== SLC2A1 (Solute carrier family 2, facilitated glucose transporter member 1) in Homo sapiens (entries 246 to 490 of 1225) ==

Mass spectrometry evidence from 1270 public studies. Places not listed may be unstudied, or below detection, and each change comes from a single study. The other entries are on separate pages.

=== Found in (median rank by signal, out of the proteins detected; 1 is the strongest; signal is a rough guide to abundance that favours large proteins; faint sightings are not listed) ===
- NCI-H292 cells [#670 of 2000 (1 study)]
- MV4-11 cells [#1200 of 6300 (6 studies, 700 to 3700)]
- MDA-MB-231-LM2 cells [#1100 of 5600 (1 study)]
- MRC-5 cells [#900 of 3600 (2 studies, 250 to 1600)]
- cerebral cortex [#1100 of 5500 (5 studies, 560 to 2500)]
- MKL-1 cells (Homo sapiens with Merkel cell polyomavirus) [#940 of 3900 (1 study)]
- perirhinal cortex [#1100 of 4900 (1 study)]
- CFPAC-1 cells [#710 of 2200 (2 studies, 660 to 760)]
- LP-1 cells [#1400 of 8100 (1 study)]
- ChiPS4 cells [#940 of 3900 (1 study)]
- VM-Cub-1 cells [#750 of 2400 (1 study)]
- iPS cells [#950 of 3800 (4 studies, 710 to 1100)]
- glioblastoma cells [#930 of 3600 (7 studies, 230 to 2300)]
- NCH82 cells [#790 of 2600 (1 study)]
- SET-2 cells [#1200 of 5900 (1 study)]
- BEAS-2B cells [#1100 of 5100 (2 studies, 930 to 1300)]
- medulloblastoma [#1400 of 7700 (2 studies, 960 to 1800)]
- Capan-2 cells [#770 of 2400 (3 studies, 310 to 950)]
- brainstem [#990 of 4000 (1 study)]
- HBEC3-KT cells [#1100 of 4600 (1 study)]
- ERα-CALUX cells [#1100 of 4700 (1 study)]
- colon organoids [#1400 of 7500 (1 study)]
- HCC1937 cells [#1000 of 4100 (1 study)]
- HLE-B3 cells [#1100 of 4600 (1 study)]
- embryonic stem cells [#1300 of 7100 (6 studies, 460 to 3000)]
- embryoid bodies [#1400 of 7200 (1 study)]
- SNU-C5 cells (Homo sapiens with Escherichia coli) [#1500 of 9100 (1 study)]
- 2102Ep cells [#910 of 3200 (1 study)]
- cardiac organoids [#1200 of 5200 (2 studies, 870 to 1500)]
- A549 cells (Homo sapiens with Influenza B virus) [#1200 of 5300 (1 study)]
- A673 cells [#1300 of 6300 (1 study)]
- EBC-1 cells [#1100 of 5000 (2 studies, 1100 to 1200)]
- NCI-H838 cells [#910 of 3100 (1 study)]
- iPSC-derived neurons [#1300 of 6800 (6 studies, 490 to 2100)]
- colorectal adenoma [#1200 of 5200 (2 studies, 790 to 1600)]
- wound fluid [#450 of 750 (1 study)]
- lung [#950 of 3400 (9 studies, middle half 790 to 1100)]
- astrocytes (Homo sapiens with Severe acute respiratory syndrome coronavirus 2) [#1200 of 5600 (1 study)]
- olfactory bulb [#960 of 3300 (1 study)]
- urothelial tumoroids [#1000 of 3800 (1 study)]
- outer annulus fibrosus [#650 of 1500 (1 study)]
- SK-OV-3 cells [#1100 of 4400 (4 studies, 350 to 1600)]
- NP/inner annulus fibrosus [#530 of 990 (1 study)]
- occipital cortex [#1000 of 3800 (1 study)]
- H1944 cells [#860 of 2700 (1 study)]
- T-REx-293 cells [#1400 of 7100 (2 studies, 1300 to 1500)]
- thyroid gland [#1100 of 4100 (2 studies, 960 to 1200)]
- hepatocyte-like cells [#970 of 3300 (1 study)]
- pancreatic ductal adenocarcinoma cells [#640 of 1400 (1 study)]
- NCI-H1650 cells [#990 of 3300 (1 study)]
- rectal cancer [#1100 of 4000 (1 study)]
- dentate gyrus [#1200 of 4900 (1 study)]
- ovarian tumor [#1500 of 7300 (3 studies, 290 to 1900)]
- SH-SY5Y cells [#1500 of 7100 (13 studies, middle half 1200 to 2300)]
- CD4+ T cells [#1300 of 5200 (4 studies, 720 to 2000)]
- LN-229 cells [#940 of 2900 (1 study)]
- skin [#990 of 3200 (10 studies, middle half 730 to 1800)]
- type 2 skeletal muscle fibers [#770 of 1900 (1 study)]
- iPSC-derived skeletal muscle cells [#600 of 1200 (1 study)]
- pleura [#1300 of 5500 (1 study)]
- SUM159PT cells [#1300 of 5500 (5 studies, 560 to 3500)]
- synovial membrane [#1500 of 7000 (1 study)]
- QBI-293 cells [#1500 of 7000 (1 study)]
- myocardium [#940 of 2800 (1 study)]
- HEL cells [#1300 of 5500 (1 study)]
- THP-1 cells [#1300 of 5500 (14 studies, middle half 1100 to 1600)]
- kidney tubular epithelial cells [#1700 of 9200 (1 study)]
- lung tumor [#1200 of 4700 (5 studies, 880 to 1500)]
- astrocytes (Homo sapiens with Human immunodeficiency virus 1 with Severe acute respiratory syndrome coronavirus 2) [#1300 of 5600 (1 study)]
- patient-derived tumoroids [#1500 of 6600 (1 study)]
- cultured cancer cells [#1600 of 8300 (1 study)]
- AML cells [#1400 of 6000 (3 studies, 650 to 3100)]
- Flp-In 293 cells [#1600 of 7700 (1 study)]
- high-grade glioma [#1100 of 3500 (2 studies, 690 to 1400)]
- HMC3 cells [#1600 of 8100 (2 studies, 500 to 2700)]
- granulosa cells [#1200 of 4600 (3 studies, 900 to 2200)]
- MDA-MB-468 cells [#1400 of 5600 (5 studies, 1100 to 2100)]
- urinary bladder [#1200 of 4600 (1 study)]
- peripheral blood AML blasts [#1400 of 5500 (1 study)]
- 1321N1 cells [#1900 of 11000 (1 study)]
- thyroid [#840 of 2100 (2 studies, 700 to 980)]
- bone marrow stromal stem cells [#1100 of 3700 (1 study)]
- myoblasts (Homo sapiens with Zika virus) [#1100 of 3300 (1 study)]
- A549 cells (Homo sapiens with Influenza A virus) [#1600 of 7100 (4 studies, 1000 to 2300)]
- A549 cells (Homo sapiens with Severe acute respiratory syndrome coronavirus 2) [#1100 of 3600 (3 studies, 550 to 1500)]
- SNU-C5 cells [#1700 of 8000 (1 study)]
- NCM460 cells [#700 of 1300 (1 study)]
- HFF cells infected with parasites (Toxoplasma gondii with Homo sapiens) [#1200 of 4000 (1 study)]
- pancreatic cancer cells [#1500 of 6300 (3 studies, 700 to 2900)]
- TIG-3 cells [#1600 of 6700 (1 study)]
- C3A cells [#1100 of 3400 (1 study)]
- urothelial tumor cells [#1200 of 3700 (1 study)]
- HEK293 Flp-In cells [#1800 of 8400 (1 study)]
- cortical organoids [#1400 of 4800 (5 studies, 640 to 3300)]
- Mast97 cells [#1800 of 8700 (1 study)]
- myoblasts [#1100 of 3400 (1 study)]
- HSMM-C3 cells [#1300 of 4100 (1 study)]
- U2OS cells [#1400 of 5000 (19 studies, middle half 1100 to 2100)]
- PNT1A cells [#1400 of 5300 (1 study)]
- temporal lobe [#1200 of 3800 (1 study)]
- cerebellum [#1200 of 3500 (4 studies, 980 to 1500)]
- MIA PaCa-2 cells [#1400 of 5200 (9 studies, middle half 1100 to 1700)]
- C-28/I2 cells [#1200 of 3800 (1 study)]
- OECM-1 cells [#1600 of 6700 (1 study)]
- iPSC-derived neural stem cells (Homo sapiens with Zika virus) [#780 of 1500 (1 study)]
- midbrain organoids [#1300 of 4400 (2 studies, 1300 to 1400)]
- HPDE cells [#1000 of 2500 (1 study)]
- ovarian carcinoma [#1400 of 4400 (1 study)]
- melanoma [#1700 of 7300 (3 studies, 1100 to 2700)]
- parietal cortex [#1200 of 3700 (1 study)]
- N/TERT keratinocytes [#1400 of 4700 (1 study)]
- PeTa cells [#1200 of 3700 (1 study)]
- cardiac fibroblasts [#1200 of 3200 (2 studies, 900 to 1400)]
- aortic smooth muscle cells [#1500 of 5300 (1 study)]
- WaGa cells (Homo sapiens with Merkel cell polyomavirus) [#1300 of 4200 (1 study)]
- skin tumor [#1700 of 6500 (1 study)]
- OV81.2 cells [#1800 of 7200 (1 study)]
- HGEK-16 gingival keratinocytes (Homo sapiens with Aggregatibacter aphrophilus with Aggregatibacter actinomycetemcomitans) [#1200 of 3300 (1 study)]
- skeletal muscle [#1100 of 2600 (12 studies, middle half 880 to 1100)]
- mitral valve [#1100 of 3000 (1 study)]
- HGEK-16 gingival keratinocytes (Homo sapiens with Aggregatibacter aphrophilus) [#1200 of 3300 (1 study)]
- type 1 skeletal muscle fibers [#910 of 1900 (1 study)]
- HGEK-16 gingival keratinocytes (Homo sapiens with Aggregatibacter actinomycetemcomitans) [#1200 of 3300 (1 study)]
- neutrophils [#1500 of 5000 (1 study)]
- BT40 cells [#1400 of 4600 (1 study)]
- NUGC-4 cells [#1000 of 2300 (1 study)]
- menstrual blood-derived mesenchymal stem cells [#760 of 1300 (1 study)]
- iPSC-derived myoblasts [#1600 of 5700 (1 study)]
- SK-MEL-239 cells [#1500 of 4700 (1 study)]
- H4 neuroglioma cells [#1200 of 3500 (1 study)]
- HD-MB03 cells [#1400 of 4300 (2 studies, 820 to 2000)]
- KM12L4a cells [#1600 of 5600 (1 study)]
- SK-N-BE(2)-C cells [#1500 of 4700 (1 study)]
- BT-20 cells [#1700 of 6000 (2 studies, 970 to 2400)]
- blood plasma [#690 of 1000 (2 studies, 550 to 830)]
- MOLM-13 cells [#1900 of 7600 (2 studies, 840 to 2900)]
- pancreatic stellate cells [#1400 of 4200 (1 study)]
- esophagus [#1100 of 2800 (6 studies, 350 to 1800)]
- H1975 cells [#1200 of 3000 (1 study)]
- K562 cells [#1700 of 6100 (21 studies, middle half 880 to 1900)]
- BPH1 cells [#860 of 1600 (1 study)]
- HUVEC-CS cells [#1700 of 5900 (1 study)]
- H9 embryonic stem cells [#1500 of 4600 (1 study)]
- 1BR3-hTERT cells [#1900 of 7400 (1 study)]
- meningioma [#880 of 1600 (2 studies, 580 to 1200)]
- Ramos cells [#1500 of 4500 (5 studies, 550 to 3000)]
- white matter [#1300 of 3600 (3 studies, 720 to 3000)]
- pluripotent stem cell-derived neurons [#1400 of 4100 (1 study)]
- MRC-5 cells (Homo sapiens with Simian adenovirus Y25 with Severe acute respiratory syndrome coronavirus 2) [#1700 of 5900 (1 study)]
- MCF10A cells [#1700 of 5600 (9 studies, middle half 1000 to 2500)]
- neural stem cell spheroids [#1100 of 2600 (1 study)]
- iPSC-derived neural stem cells [#860 of 1500 (1 study)]
- infrarenal aorta [#1100 of 2300 (1 study)]
- colorectal tumor [#1600 of 5100 (4 studies, 1100 to 2900)]
- melanoma tumor [#1200 of 2700 (1 study)]
- mesangial cells [#1800 of 6800 (1 study)]
- podocytes [#1200 of 2700 (2 studies, 880 to 1400)]
- MAST109 cells [#2100 of 8700 (1 study)]
- HGEK-16 gingival keratinocytes [#1300 of 3100 (1 study)]
- THP-1 cells (Homo sapiens with Semliki Forest virus) [#1600 of 4900 (1 study)]
- heart [#1300 of 3500 (4 studies, 790 to 2500)]
- hematopoietic stem cells [#1300 of 3500 (1 study)]
- ovary [#1100 of 2300 (1 study)]
- SUIT-2 cells [#1100 of 2500 (1 study)]
- KCNR cells [#2100 of 8700 (1 study)]
- U-87 MG cells [#1600 of 5200 (4 studies, 1200 to 2300)]
- pancreatic tumor [#1600 of 5100 (4 studies, 980 to 4500)]
- T cells [#1500 of 4000 (5 studies, 1000 to 1800)]
- MCF-7 cells [#1700 of 5200 (24 studies, middle half 1000 to 2500)]
- hippocampus [#1600 of 4800 (3 studies, 1100 to 3000)]
- prostate cancer cells [#2100 of 8400 (2 studies, 1600 to 2700)]
- OE33 cells [#1600 of 4600 (2 studies, 1300 to 1900)]
- brain endothelial cells [#2200 of 8500 (1 study)]
- breast tumor [#1600 of 4400 (6 studies, 460 to 3400)]
- SW1990 cells [#2000 of 7000 (1 study)]
- JSQ-3 cells [#1400 of 3300 (1 study)]
- LX-2 cells [#2000 of 7300 (2 studies, 1700 to 2300)]
- pancreatic tumor epithelium [#1300 of 3200 (1 study)]
- iPSC-derived neural stem cells (Homo sapiens with Dengue virus) [#920 of 1500 (1 study)]
- iPSC-derived midbrain dopaminergic neurons [#2000 of 6800 (2 studies, 1700 to 2300)]
- pancreatic stroma [#1100 of 2000 (1 study)]
- HAP1 cells [#2000 of 7100 (10 studies, middle half 1500 to 2400)]
- mammary xenograft tumor (Homo sapiens with Mus musculus) [#2200 of 8100 (1 study)]
- NBL-S cells [#1500 of 3900 (1 study)]
- double-positive cells [#1800 of 5800 (1 study)]
- HK-2 cells [#1700 of 4600 (2 studies, 400 to 2900)]
- lung endothelial cells [#2300 of 8500 (1 study)]
- UT-7 cells [#1900 of 5900 (1 study)]
- hepatic stellate cells [#2000 of 6400 (1 study)]
- induced neurons [#1900 of 5900 (5 studies, 520 to 2800)]
- appendix [#1100 of 2000 (1 study)]
- Huh7 cells [#2100 of 7300 (10 studies, middle half 1200 to 2400)]
- Hs 578T cells [#1900 of 5600 (2 studies, 860 to 2900)]
- pancreas [#2000 of 6200 (3 studies, 2000 to 3700)]
- CCRF-CEM cells [#1500 of 3600 (1 study)]
- NCI-H1568 cells [#2100 of 7200 (1 study)]
- prefrontal cortex [#1800 of 5000 (2 studies, 710 to 2800)]
- gingiva [#950 of 1400 (1 study)]
- intrahepatic cholangiocarcinoma cell lines [#1300 of 2700 (1 study)]
- stem cell-derived islets [#1700 of 4700 (1 study)]
- trophectoderm stem cells [#1400 of 3000 (1 study)]
- Huh7 cells (Homo sapiens with SARS coronavirus) [#2000 of 6500 (1 study)]
- dermis [#1300 of 2500 (2 studies, 1200 to 1300)]
- alveolar type 2 epithelial cells [#1300 of 2600 (1 study)]
- Burkitt lymphoma tumor [#1800 of 4900 (1 study)]
- HCCLM3 cells [#1900 of 5800 (1 study)]
- 22Rv1 cells [#1900 of 5600 (6 studies, 1100 to 4500)]
- SF188 cells [#1300 of 2800 (1 study)]
- mesenchymal stem cells [#1800 of 4800 (4 studies, 540 to 3300)]
- LOUCY cells [#1500 of 3600 (1 study)]
- visceral adipose tissue [#1200 of 2400 (2 studies, 1200 to 1300)]
- glioblastoma tumor [#1400 of 3100 (1 study)]
- pheochromocytoma cells [#1500 of 3600 (1 study)]
- OPM-2 cells [#2300 of 8100 (1 study)]
- A549 cells (Homo sapiens with Simian adenovirus Y25 with Severe acute respiratory syndrome coronavirus 2) [#2100 of 6400 (1 study)]
- P12-ICHIKAWA cells [#1500 of 3300 (1 study)]
- colon cancer cells [#2000 of 6100 (1 study)]
- HL-60 cells [#1900 of 5500 (4 studies, 1300 to 3200)]
- fibroblasts [#2200 of 7000 (4 studies, 640 to 3500)]
- HFF-1 cells [#1800 of 4700 (4 studies, 220 to 2100)]
- dermal fibroblasts [#2000 of 5800 (7 studies, 1100 to 2600)]
- Huh7 cells (Homo sapiens with Severe acute respiratory syndrome coronavirus 2) [#2000 of 5900 (2 studies, 1600 to 2500)]
- OKF6/TERT1 cells [#1700 of 4100 (1 study)]
- cerebellar cortex [#1000 of 1500 (1 study)]
- NCI-H23 cells [#2000 of 5400 (2 studies, 1100 to 2800)]
- KGN cells [#1700 of 4100 (3 studies, 660 to 2200)]
- SUP-T1 cells [#1500 of 3100 (1 study)]
- RH36 cells [#1700 of 4300 (1 study)]
- soleus muscle [#1800 of 4700 (2 studies, 1300 to 2300)]
- DAOY cells [#2100 of 5900 (2 studies, 350 to 3800)]
- HUVEC [#2300 of 7500 (4 studies, 760 to 2500)]
- OE19 cells [#1500 of 3200 (1 study)]
- BT12 cells [#1300 of 2400 (1 study)]
- UM-UC-3 cells [#1700 of 4100 (2 studies, 1600 to 1800)]
- H226 cells [#1500 of 3100 (1 study)]
- HEK293 cells [#2200 of 6500 (38 studies, middle half 1600 to 3200)]
- WPMY-1 cells [#1500 of 3100 (1 study)]
- Purkinje cells [#1600 of 3400 (1 study)]
- HFFF2 cells [#2200 of 6700 (1 study)]
- brainstem organoids [#1500 of 3000 (1 study)]
- KARPAS-45 cells [#1600 of 3400 (1 study)]
- OMM2.3 cells [#1600 of 3300 (1 study)]
- THP-1 macrophages [#1900 of 4900 (7 studies, 1300 to 4600)]
- lymphoma cell lines [#2600 of 9100 (1 study)]
- bone marrow mesenchymal stromal cells [#1900 of 4800 (2 studies, 1400 to 2400)]